Small ubiquitin-related modifier (A0A0D9R589), Chlorocebus sabaeus

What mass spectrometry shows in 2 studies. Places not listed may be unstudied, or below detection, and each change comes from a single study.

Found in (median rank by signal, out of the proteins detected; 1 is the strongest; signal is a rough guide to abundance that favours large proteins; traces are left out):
COS-7 cells [#370 of 7900 (1 study)]
Vero E6 cells [#2100 of 6100 (1 study)]
Vero E6 cells (Chlorocebus sabaeus with Severe acute respiratory syndrome coronavirus 2) [#2200 of 6100 (1 study)]